Acinetobacter baumannii ftsL, Cell division protein FtsL

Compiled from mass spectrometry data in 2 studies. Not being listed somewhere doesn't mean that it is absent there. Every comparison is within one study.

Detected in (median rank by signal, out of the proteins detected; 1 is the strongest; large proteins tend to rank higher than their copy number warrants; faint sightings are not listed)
cultured cells — #1200 of 1800 (1 study)

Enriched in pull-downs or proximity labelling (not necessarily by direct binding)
Acinetobacter baumannii ATCC 17978 cultures, streptavidin pull-downs after photoaffinity labelling; 1x MIC photoaffinity probe with UV vs DMSO control without probe: quantified only in 1x probe (n=4)
Acinetobacter baumannii ATCC 17978 cultures, streptavidin pull-downs after photoaffinity labelling; 1x MIC photoaffinity probe with UV vs the same probe without UV: quantified only in 1x probe (n=4)